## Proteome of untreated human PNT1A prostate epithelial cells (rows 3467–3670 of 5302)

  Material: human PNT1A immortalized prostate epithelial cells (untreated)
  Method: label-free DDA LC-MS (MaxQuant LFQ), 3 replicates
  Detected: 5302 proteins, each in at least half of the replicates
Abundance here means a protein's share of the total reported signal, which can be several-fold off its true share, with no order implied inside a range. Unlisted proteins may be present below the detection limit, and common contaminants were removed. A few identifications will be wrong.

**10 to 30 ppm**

| gene name | protein name |
| --- | --- |
| AARSD1 | Alanyl-tRNA editing protein Aarsd1 |
| ABHD14B | Putative protein-lysine deacylase ABHD14B |
| ABL1 | Tyrosine-protein kinase ABL1 |
| ACAD8 | Isobutyryl-CoA dehydrogenase, mitochondrial |
| ACP2 | Lysosomal acid phosphatase |
| ACTR10 | Actin-related protein 10 |
| ACTR3B | Actin-related protein 3B |
| AKAP10 | A-kinase anchor protein 10, mitochondrial |
| AKT2 | RAC-beta serine/threonine-protein kinase |
| ANAPC1 | Anaphase-promoting complex subunit 1 |
| ARAF | Serine/threonine-protein kinase A-Raf |
| ARHGAP5 | Rho GTPase-activating protein 5 |
| ARHGEF12 | Rho guanine nucleotide exchange factor 12 |
| ASAP1 | Arf-GAP with SH3 domain, ANK repeat and PH domain-containing protein 1 |
| ASF1A | Histone chaperone ASF1A |
| ATAD3B | ATPase family AAA domain-containing protein 3B |
| ATP6V1F | V-type proton ATPase subunit F |
| AXL | Tyrosine-protein kinase receptor UFO |
| BNIP2 | BCL2/adenovirus E1B 19 kDa protein-interacting protein 2 |
| BPHL | Serine hydrolase BPHL |
| BRD2 | Bromodomain-containing protein 2 |
| CCDC127 | Coiled-coil domain-containing protein 127 |
| CCDC51 | Mitochondrial potassium channel |
| CCDC85C | Coiled-coil domain-containing protein 85C |
| CCNT1 | Cyclin-T1 |
| CDC40 | Pre-mRNA-processing factor 17 |
| CDC45 | Cell division control protein 45 homolog |
| CHCHD6 | MICOS complex subunit MIC25 |
| CHID1 | Chitinase domain-containing protein 1 |
| CHMP2B | Charged multivesicular body protein 2b |
| CHST14 | Carbohydrate sulfotransferase 14 |
| COX15 | Heme A synthase COX15 |
| CREB1/ATF1 | Cyclic AMP-responsive element-binding protein 1 |
| CTTNBP2NL | CTTNBP2 N-terminal-like protein |
| CXXC1 | CXXC-type zinc finger protein 1 |
| CYBC1 | Cytochrome b-245 chaperone 1 |
| DCAF13 | DDB1- and CUL4-associated factor 13 |
| DDHD2 | Triacylglycerol hydrolase DDHD2 |
| DDX51 | ATP-dependent RNA helicase DDX51 |
| DGUOK | Deoxyguanosine kinase, mitochondrial |
| DHX40 | Probable ATP-dependent RNA helicase DHX40 |
| DNAJB6 | DnaJ homolog subfamily B member 6 |
| DPF2 | Zinc finger protein ubi-d4 |
| EIF2AK4 | eIF-2-alpha kinase GCN2 |
| ELP2 | Elongator complex protein 2 |
| EMC3 | ER membrane protein complex subunit 3 |
| ETFDH | Electron transfer flavoprotein-ubiquinone oxidoreductase, mitochondrial |
| EXOSC3 | Exosome complex component RRP40 |
| FAM114A2 | Protein FAM114A2 |
| FAM20B | Glycosaminoglycan xylosylkinase |
| FBLIM1 | Filamin-binding LIM protein 1 |
| FBXL18 | F-box/LRR-repeat protein 18 |
| FCGRT | IgG receptor FcRn large subunit p51 |
| FIBP | Acidic fibroblast growth factor intracellular-binding protein |
| FKBP11 | Peptidyl-prolyl cis-trans isomerase FKBP11 |
| FNBP1L | Formin-binding protein 1-like |
| FYCO1 | FYVE and coiled-coil domain-containing protein 1 |
| GAMT | Guanidinoacetate N-methyltransferase |
| GLMN | Glomulin |
| GNAI1 | Guanine nucleotide-binding protein G(i) subunit alpha-1 |
| GPATCH8 | G patch domain-containing protein 8 |
| GPX8 | Probable glutathione peroxidase 8 |
| GTF2B | Transcription initiation factor IIB |
| HAUS5 | HAUS augmin-like complex subunit 5 |
| HDGFL3 | Hepatoma-derived growth factor-related protein 3 |
| HECTD3 | E3 ubiquitin-protein ligase HECTD3 |
| HMOX1 | Heme oxygenase 1 |
| HSD17B2 | 17-beta-hydroxysteroid dehydrogenase type 2 |
| HYPK | Huntingtin-interacting protein K |
| IL6ST | Interleukin-6 receptor subunit beta |
| INPPL1 | Phosphatidylinositol 3,4,5-trisphosphate 5-phosphatase 2 |
| INTS4 | Integrator complex subunit 4 |
| INTS5 | Integrator complex subunit 5 |
| IRF2BP2 | Interferon regulatory factor 2-binding protein 2 |
| ITSN1 | Intersectin-1 |
| KCT2 | Keratinocyte-associated transmembrane protein 2 |
| KDM2A | Lysine-specific demethylase 2A |
| KIF15 | Kinesin-like protein KIF15 |
| KIFBP | KIF-binding protein |
| LAMTOR2 | Ragulator complex protein LAMTOR2 |
| LENG1 | Leukocyte receptor cluster member 1 |
| LLPH | Protein LLP homolog |
| LRRC57 | Leucine-rich repeat-containing protein 57 |
| LRRFIP2 | Leucine-rich repeat flightless-interacting protein 2 |
| LRWD1 | Leucine-rich repeat and WD repeat-containing protein 1 |
| LSM1 | U6 snRNA-associated Sm-like protein LSm1 |
| MAP3K4 | Mitogen-activated protein kinase kinase kinase 4 |
| MBD3 | Methyl-CpG-binding domain protein 3 |
| MFN2 | Mitofusin-2 |
| MICALL2 | MICAL-like protein 2 |
| MIS12 | Protein MIS12 homolog |
| MMGT1 | ER membrane protein complex subunit 5 |
| MOCS3 | Adenylyltransferase and sulfurtransferase MOCS3 |
| MORF4L2 | Mortality factor 4-like protein 2 |
| MPZL1 | Myelin protein zero-like protein 1 |
| MRGBP | MRG/MORF4L-binding protein |
| MRPL2 | Large ribosomal subunit protein uL2m |
| MRPL20 | Large ribosomal subunit protein bL20m |
| MRPL51 | Large ribosomal subunit protein mL51 |
| MRPS10 | Small ribosomal subunit protein uS10m |
| MRPS15 | Small ribosomal subunit protein uS15m |
| MRPS6 | Small ribosomal subunit protein bS6m |
| MTHFS | 5-formyltetrahydrofolate cyclo-ligase |
| MTMR12 | Myotubularin-related protein 12 |
| NCBP2 | Nuclear cap-binding protein subunit 2 |
| NCDN | Neurochondrin |
| NCOA7 | Nuclear receptor coactivator 7 |
| NDFIP1 | NEDD4 family-interacting protein 1 |
| NDUFA11 | NADH dehydrogenase [ubiquinone] 1 alpha subcomplex subunit 11 |
| NDUFA7 | NADH dehydrogenase [ubiquinone] 1 alpha subcomplex subunit 7 |
| NDUFB11 | NADH dehydrogenase [ubiquinone] 1 beta subcomplex subunit 11, mitochondrial |
| NEB | Nebulin |
| NUDT16 | U8 snoRNA-decapping enzyme |
| NUF2 | Kinetochore protein Nuf2 |
| ORC3 | Origin recognition complex subunit 3 |
| OSBPL10 | Oxysterol-binding protein-related protein 10 |
| PCCB | Propionyl-CoA carboxylase beta chain, mitochondrial |
| PCID2 | PCI domain-containing protein 2 |
| PHC3 | Polyhomeotic-like protein 3 |
| PIKFYVE | 1-phosphatidylinositol 3-phosphate 5-kinase |
| PIP5K1A | Phosphatidylinositol 4-phosphate 5-kinase type-1 alpha |
| PLK1 | Serine/threonine-protein kinase PLK1 |
| PM20D2 | Xaa-Arg dipeptidase |
| POLR1B | DNA-directed RNA polymerase I subunit RPA2 |
| POLR2G | DNA-directed RNA polymerase II subunit RPB7 |
| PPHLN1 | Periphilin-1 |
| PPIC | Peptidyl-prolyl cis-trans isomerase C |
| PPIL2 | RING-type E3 ubiquitin-protein ligase PPIL2 |
| PPIP5K2 | Inositol hexakisphosphate and diphosphoinositol-pentakisphosphate kinase 2 |
| PPP1R12C | Protein phosphatase 1 regulatory subunit 12C |
| PPP1R9B | Neurabin-2 |
| PPP2R5C | Serine/threonine-protein phosphatase 2A 56 kDa regulatory subunit gamma isoform |
| PRAF2 | PRA1 family protein 2 |
| PRCC | Proline-rich protein PRCC |
| PRKAR2B | cAMP-dependent protein kinase type II-beta regulatory subunit |
| PRKCI | Protein kinase C iota type |
| PRUNE1 | Exopolyphosphatase PRUNE1 |
| PSEN1 | Presenilin-1 |
| PTDSS1 | Phosphatidylserine synthase 1 |
| QTRT2 | Queuine tRNA-ribosyltransferase accessory subunit 2 |
| RAB3D | Ras-related protein Rab-3D |
| RAB5A | Ras-related protein Rab-5A |
| RABL3 | Rab-like protein 3 |
| RANBP9 | Ran-binding protein 9 |
| RARS2 | Probable arginine--tRNA ligase, mitochondrial |
| RBFOX2/RBFOX1/RBFOX3 | RNA binding protein fox-1 homolog 2 |
| RBM19 | Probable RNA-binding protein 19 |
| RBM34 | RNA-binding protein 34 |
| RCC1L | RCC1-like G exchanging factor-like protein |
| RFX1 | MHC class II regulatory factor RFX1 |
| RPRD1A | Regulation of nuclear pre-mRNA domain-containing protein 1A |
| RPS4Y1 | Small ribosomal subunit protein eS4, Y isoform 1 |
| RPS6KB1 | Ribosomal protein S6 kinase beta-1 |
| SAAL1 | Protein SAAL1 |
| SCRN2 | Secernin-2 |
| SEPTIN3 | Neuronal-specific septin-3 |
| SETD1A | Histone-lysine N-methyltransferase SETD1A |
| SETD7 | Histone-lysine N-methyltransferase SETD7 |
| SFSWAP | Splicing factor, suppressor of white-apricot homolog |
| SGPP1 | Sphingosine-1-phosphate phosphatase 1 |
| SGSH | N-sulphoglucosamine sulphohydrolase |
| SH3BP1 | SH3 domain-binding protein 1 |
| SLC33A1 | Acetyl-coenzyme A transporter 1 |
| SMAD3 | Mothers against decapentaplegic homolog 3 |
| SMAP1 | Stromal membrane-associated protein 1 |
| SMARCD1 | SWI/SNF-related matrix-associated actin-dependent regulator of chromatin subfamily D member 1 |
| SNX30 | Sorting nexin-30 |
| SPTLC2 | Serine palmitoyltransferase 2 |
| STIM1 | Stromal interaction molecule 1 |
| STRIP1 | Striatin-interacting protein 1 |
| SURF1 | Surfeit locus protein 1 |
| SURF2 | Surfeit locus protein 2 |
| TAF15 | TATA-binding protein-associated factor 2N |
| TBC1D10B | TBC1 domain family member 10B |
| TBC1D2 | TBC1 domain family member 2A |
| TLN2 | Talin-2 |
| TMEM14C | Transmembrane protein 14C |
| TMEM256 | Transmembrane protein 256 |
| TMEM97 | Sigma intracellular receptor 2 |
| TOM1L1 | TOM1-like protein 1 |
| TOP3A | DNA topoisomerase 3-alpha |
| TOR4A | Torsin-4A |
| TPRKB | EKC/KEOPS complex subunit TPRKB |
| TRAPPC5 | Trafficking protein particle complex subunit 5 |
| TRIM24 | Transcription intermediary factor 1-alpha |
| TRIM58 | E3 ubiquitin-protein ligase TRIM58 |
| TRIP4 | Activating signal cointegrator 1 |
| TSEN34 | tRNA-splicing endonuclease subunit Sen34 |
| TSPYL5 | Testis-specific Y-encoded-like protein 5 |
| TXLNG | Gamma-taxilin |
| UCK2 | Uridine-cytidine kinase 2 |
| UPF2 | Regulator of nonsense transcripts 2 |
| VAMP7 | Vesicle-associated membrane protein 7 |
| VPS18 | Vacuolar protein sorting-associated protein 18 homolog |
| VPS28 | Vacuolar protein sorting-associated protein 28 homolog |
| VPS53 | Vacuolar protein sorting-associated protein 53 homolog |
| WAC | WW domain-containing adapter protein with coiled-coil |
| XRCC4 | DNA repair protein XRCC4 |
| YIPF3 | Protein YIPF3 |
| YIPF5 | Protein YIPF5 |
| ZC3H13 | Zinc finger CCCH domain-containing protein 13 |
| ZFP91 | E3 ubiquitin-protein ligase ZFP91 |
| ZFPL1 | Zinc finger protein-like 1 |
| ZNF687 | Zinc finger protein 687 |